**Staphylococcus aureus Oligopeptide ABC transporter, substrate-binding protein (oppA)**

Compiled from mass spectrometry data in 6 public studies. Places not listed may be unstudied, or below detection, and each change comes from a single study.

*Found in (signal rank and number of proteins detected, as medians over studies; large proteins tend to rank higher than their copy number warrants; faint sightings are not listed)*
- cultured cells [#640 of 1700 (4 studies, 580 to 1100)]

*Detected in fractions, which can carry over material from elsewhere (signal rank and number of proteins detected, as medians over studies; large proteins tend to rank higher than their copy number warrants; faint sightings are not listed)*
- cultured cells, cell surface [#120 of 560 (1 study)]
- cultured cells, culture medium [#360 of 1400 (1 study)]

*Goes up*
- 16 h vs 3 h of growth — cells of Staphylococcus aureus USA300 LAC grown in TSB — 1.7x (n=4)
- 6 h vs 3 h of growth — secreted proteins from Staphylococcus aureus USA300 LAC cultures grown in TSB — 2.4x (n=4)
- cefazolin (16 µg/mL) vs untreated — Staphylococcus aureus USA300 JE2 cultures in BHI broth — 7x (n=3)

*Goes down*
- 6 µM L15 (5 h) vs DMSO — Staphylococcus aureus USA300 Lac (JE2) cells — 2x (n=4)